**Pseudomonas putida KT2440 isoprenol-producing strain: CRISPRi knockdown of PP_0812, PP_0813 and PP_1317 versus control strain**

Isoprenol-producing Pseudomonas putida KT2440 was fitted with a multiplexed CRISPR interference array, in which dead Cas9 represses transcription of targeted genes and often of genes downstream in the same operon. The guides target PP_0812 and PP_0813, the first two genes of the cytochrome bo3 ubiquinol oxidase (cyo) operon, and PP_1317, the first gene of the pet operon for the cytochrome bc1 complex. Both complexes belong to the aerobic respiratory chain. The strain is compared with the control strain of the same screening round.

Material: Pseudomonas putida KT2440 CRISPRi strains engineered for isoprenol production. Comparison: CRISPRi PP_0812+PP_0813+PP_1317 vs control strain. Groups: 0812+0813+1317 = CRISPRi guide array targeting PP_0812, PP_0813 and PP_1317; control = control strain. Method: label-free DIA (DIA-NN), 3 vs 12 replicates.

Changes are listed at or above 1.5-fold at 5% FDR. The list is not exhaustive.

Of 1885 proteins compared, 91 were higher and 92 lower in “0812+0813+1317” than in “control”.

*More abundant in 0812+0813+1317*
pntAA – proton-translocating NAD(P)(+) transhydrogenase	55-fold
PP_3612 – TonB-dependent receptor	27-fold
pntB – NAD(P) transhydrogenase subunit beta	21-fold
opdT-I – Tyrosine-specific outer membrane porin D	19-fold
pvdM – Dipeptidase	17-fold
fumC-I – Fumarate hydratase class II	15-fold
PP_2006 – TULIP family P47-like protein	13-fold
dctD-II – C4-dicarboxylate transport transcriptional regulatory protein	11-fold
fpvA – Outer membrane ferripyoverdine receptor FpvA, TonB-dependent	7-fold
PP_4574 – VWA domain-containing protein	6.6-fold
yfcH – Conserved protein with NAD(P)-binding Rossmann-fold domain	5.8-fold
PP_2345 – PepSY domain-containing protein	5.7-fold
hyi – Hydroxypyruvate isomerase	4.6-fold
ruvA – Holliday junction branch migration complex subunit RuvA	4.4-fold
coq7 – 3-demethoxyubiquinol 3-hydroxylase	4.2-fold
PP_2380 – Transporter	4.1-fold
phnW – 2-aminoethylphosphonate--pyruvate transaminase	4.1-fold
PP_4616 – YebG family protein	4-fold
braF – High-affinity branched-chain amino acid transport ATP-binding protein BraF	4-fold
pvdY – Hydroxyproline acetylase	3.8-fold
PP_2792 – DUF6285 domain-containing protein	3.7-fold
livF-II – High-affinity branched-chain amino acid transport ATP-binding protein	3.6-fold
PP_3126 – Polysaccharide exported protein	3.4-fold
exbB – Biopolymer transport protein ExbB	3.1-fold
PP_4689 – Heme/hemin ABC transporter, periplasmic heme/hemin-binding protein	3-fold
PP_2794 – Oxidoreductase, short chain dehydrogenase/reductase family	2.9-fold
PP_0913 – Imelysin-like domain-containing protein	2.9-fold
tonB – Protein TonB	2.8-fold
PP_0765 – Adhesin	2.8-fold
PP_3108 – Rhs-related protein	2.7-fold
PP_4460 – Transcriptional regulator, LysR family	2.7-fold
PP_2793 – Acyl-CoA dehydrogenase family protein	2.6-fold
sspB – ClpXP protease specificity-enhancing factor	2.5-fold
PP_4470 – Transcriptional regulator (Arc domain-containing)	2.5-fold
ndh – NADH dehydrogenase	2.5-fold
phnX – Phosphonoacetaldehyde hydrolase	2.4-fold
PP_5100 – dITP/XTP pyrophosphatase	2.4-fold
PP_4555 – YCII-related domain-containing protein	2.4-fold
cpoB – Cell division coordinator CpoB	2.4-fold
PP_4554 – Activator of Hsp90 ATPase homologue 1-like C-terminal domain-containing protein	2.3-fold
PP_3775 – Sarcosine oxidase	2.3-fold
PP_1959 – Uncharacterized protein	2.3-fold
PP_4785 – Sel1 repeat family protein	2.3-fold
PP_2144 – Transcriptional regulator, TetR family	2.3-fold
opdP – Glycine-glutamate dipeptide porin	2.2-fold
PP_0020 – Uncharacterized protein	2.2-fold
PP_4260 – FixH family protein	2.1-fold
PP_1235 – thioredoxin-dependent peroxiredoxin	2.1-fold
PP_3705 – GAF domain-containing protein	2.1-fold
PP_0408 – Hydrolase or acyltransferase	2.1-fold
proC – Pyrroline-5-carboxylate reductase	2.1-fold
PP_4867 – Branched-chain amino acid ABC transporter, periplasmic amino acid-binding protein (BraC-like)	2-fold
PP_5329 – Phosphate-binding protein	2-fold
ispF – 2-C-methyl-D-erythritol 2,4-cyclodiphosphate synthase	1.9-fold
ccoO-I – Cytochrome c oxidase subunit, cbb3-type	1.9-fold
ubiK – Ubiquinone biosynthesis accessory factor UbiK	1.9-fold
atpC – ATP synthase epsilon chain	1.9-fold
bglX – beta-glucosidase	1.9-fold
PP_3707 – DUF6602 domain-containing protein	1.8-fold
cspD – Cold shock-like protein CspD	1.8-fold
PP_1488 – Methyl-accepting chemotaxis transducer	1.8-fold
murB – UDP-N-acetylenolpyruvoylglucosamine reductase	1.8-fold
regA – Photosynthetic apparatus regulatory protein RegA	1.8-fold
metQ – Methionine ABC transporter, periplasmic binding protein	1.7-fold
PP_4870 – Azurin	1.7-fold
cbcX – Choline / betaine / carnitine ABC transporter-substrate binding protein	1.7-fold
gtsA – Mannose/glucose ABC transporter, glucose-binding periplasmic protein	1.7-fold
PP_4881 – Iron ABC transporter, periplasmic iron-binding protein	1.7-fold
PP_1309 – Z-ring associated protein G	1.7-fold
PP_4916 – Esterase	1.7-fold
artJ – L-arginine ABC transporter-periplasmic binding subunit	1.6-fold
csrA – Translational regulator CsrA	1.6-fold
sad-I – NAD+-dependent succinate semialdehyde dehydrogenase	1.6-fold
PP_2132 – Universal stress protein	1.6-fold
rpmG – Large ribosomal subunit protein bL33	1.6-fold
PP_4448 – Helicase HerA central domain-containing protein	1.6-fold
PP_0766 – DUF1329 domain-containing protein	1.6-fold
adk – Adenylate kinase	1.6-fold
atpH – ATP synthase subunit delta	1.6-fold
ansB – Glutaminase-asparaginase	1.6-fold
PP_5007 – Polyhydroxyalkanoate granule-associated protein GA2	1.5-fold
spuI – Glutamylpolyamine synthetase	1.5-fold
pucM – 5-hydroxyisourate hydrolase	1.5-fold
atpA – ATP synthase subunit alpha	1.5-fold
PP_1230 – DUF945 domain-containing protein	1.5-fold
gltI – Glutamate / aspartate ABC transporter-periplasmic binding protein	1.5-fold

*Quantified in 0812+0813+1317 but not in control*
pvdN – cysteine desulfurase	3/3 replicates
PP_3802 – Cation ABC transporter, ATP-binding protein	3/3 replicates
PP_3804 – Metal ABC transporter substrate-binding protein	3/3 replicates
syrB – Syringomycin biosynthesis enzyme 2	3/3 replicates
PP_2379 – Cytochrome oxidase biogenesis protein	3/3 replicates

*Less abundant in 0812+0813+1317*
emrA – Multidrug efflux transport system-membrane fusion protein	12-fold
PP_2130 – Soluble lytic transglycosylase	9.7-fold
PP_4760 – Alcohol dehydrogenase, zinc-containing	7.8-fold
cyoA – Ubiquinol oxidase subunit 2	7.7-fold
PP_1658 – Nucleoprotein/polynucleotide-associated enzyme	7.7-fold
cyoB – Cytochrome bo(3) ubiquinol oxidase subunit 1	7.7-fold
yggW – Heme chaperone HemW	7.2-fold
nicB – Nicotinate dehydrogenase subunit B	6.7-fold
PP_3364 – histidine kinase	6.3-fold
petC – Ubiquinol--cytochrome c reductase, cytochrome c1	5.6-fold
yqeF – Acetyl-CoA acetyltransferase	4.9-fold
PP_4911 – ABC-type transport auxiliary lipoprotein component domain-containing protein	4.3-fold
holB – DNA polymerase III subunit delta'	3.8-fold
PP_0375 – Prolyl oligopeptidase family protein	3.6-fold
PP_2052 – Bifunctional enzyme: sugar-phosphatase/mannitol-1-phosphate 5-dehydrogenase	3.5-fold
PP_2663 – GfdT protein	3.1-fold
PP_1272 – Multidrug efflux MFS membrane fusion protein	3-fold
lipA – Lipoyl synthase	3-fold
mmsA-I – methylmalonate-semialdehyde dehydrogenase (CoA acylating)	3-fold
PP_4515 – Transcriptional regulator, MarR family	3-fold
sucC – Succinate--CoA ligase [ADP-forming] subunit beta	2.9-fold
PP_1398 – Flavin reductase like domain-containing protein	2.9-fold
PP_5700 – Ribosomal subunit interface protein	2.9-fold
gcvP1 – Glycine dehydrogenase (decarboxylating) 1	2.8-fold
PP_2678 – Hydrolase	2.7-fold
PP_5365 – Fatty acid methyltransferase	2.6-fold
kguE – Epimerase	2.6-fold
PP_3691 – DNA helicase-related protein	2.6-fold
PP_0346 – Heptose kinase WapQ	2.5-fold
PP_2220 – C4-type zinc finger protein, DksA/TraR family	2.4-fold
nuoH – NADH-quinone oxidoreductase subunit H	2.4-fold
glpK – Glycerol kinase	2.4-fold
PP_0615 – Branched-chain amino acid ABC transporter, ATP-binding protein	2.4-fold
PP_0168 – Surface adhesion protein	2.4-fold
aldB-II – Aldehyde dehydrogenase	2.3-fold
PP_0088 – Alkanal monooxygenase	2.3-fold
ccoN-II – cytochrome-c oxidase	2.3-fold
PP_0596 – Omega-amino acid--pyruvate aminotransferase	2.2-fold
sucD – Succinate--CoA ligase	2.2-fold
pqqE – PqqA peptide cyclase	2.1-fold
capB – Cold shock protein CapB	2.1-fold
ftsX – Cell division protein FtsX	2.1-fold
kguK – 2-ketogluconokinase	2-fold
pqqC – Pyrroloquinoline-quinone synthase	2-fold
deaD – ATP-dependent RNA helicase DeaD	2-fold
ycfJ – Regulator of flagellation	2-fold
ptxD – Phosphonate dehydrogenase	2-fold
pcaD – 3-oxoadipate enol-lactonase 2	2-fold
PP_5710 – Lipoprotein	1.9-fold
spuB – Glutamylpolyamine synthetase	1.9-fold
lipB – Octanoyltransferase	1.9-fold
PP_2601 – Transcriptional regulator, IclR family	1.9-fold
smpB – SsrA-binding protein	1.9-fold
PP_2128 – CheV-like chemotaxis protein	1.8-fold
PP_2223 – Uncharacterized protein	1.8-fold
PP_2648 – Universal stress protein family	1.8-fold
pqqB – Coenzyme PQQ synthesis protein B	1.8-fold
ptxS – HTH-type transcriptional regulator PtxS	1.8-fold
algC – Phosphomannomutase/phosphoglucomutase	1.8-fold
rlmG – Ribosomal RNA large subunit methyltransferase G	1.7-fold
calB – Aldehyde dehydrogenase	1.7-fold
argJ – Arginine biosynthesis bifunctional protein ArgJ	1.7-fold
uvrD – DNA 3'-5' helicase	1.7-fold
hpd – 4-hydroxyphenylpyruvate dioxygenase	1.7-fold
sucA – oxoglutarate dehydrogenase (succinyl-transferring)	1.7-fold
PP_0017 – Transcriptional regulator	1.7-fold
sdhA – Succinate dehydrogenase flavoprotein subunit	1.7-fold
PP_1795 – Uncharacterized protein	1.6-fold
rpsS – Small ribosomal subunit protein uS19	1.6-fold
PP_3693 – Transcriptional regulator MvaT, P16 subunit	1.6-fold
cobW – Protein CobW	1.6-fold
rimM – Ribosome maturation factor RimM	1.6-fold
clpA – ATP-dependent serine protease	1.6-fold
PP_3415 – Transcriptional regulator, LacI family	1.6-fold
nuoF – NADH-quinone oxidoreductase subunit F	1.6-fold
PP_2257 – Aerotaxis receptor	1.6-fold
PP_2233 – Hydrolase, isochorismatase family	1.6-fold
mutS – DNA mismatch repair protein MutS	1.6-fold
ilvH – Acetolactate synthase small subunit	1.6-fold
PP_5658 – Uncharacterized protein	1.6-fold
parC – DNA topoisomerase 4 subunit A	1.6-fold
flhF – Flagellar biosynthesis protein FlhF	1.6-fold
ftsE – Cell division ATP-binding protein FtsE	1.5-fold
PP_0658 – Homocysteine S-methyltransferase family protein	1.5-fold
sucB – Dihydrolipoyllysine-residue succinyltransferase component of 2-oxoglutarate dehydrogenase complex	1.5-fold
lon-II – Lon protease	1.5-fold
gltB – L-glutamate synthase(NADPH) alpha subunit	1.5-fold
PP_1503 – DUF4398 domain-containing protein	1.5-fold
aroB – 3-dehydroquinate synthase	1.5-fold
ilvI – Acetolactate synthase	1.5-fold
PP_5426 – Uncharacterized protein	1.5-fold

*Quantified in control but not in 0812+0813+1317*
PP_1399 – Heme utilization protein	12/12 replicates

cyoA and cyoB are both about eightfold lower, and the bc1 subunit petC is reduced, in line with the two targeted operons. The NAD(P) transhydrogenase (pntAA, pntB) rises strongly, as do fumarase fumC-I and a set of iron and siderophore uptake proteins (fpvA, pvdM, pvdY, PP_3612, tonB, exbB).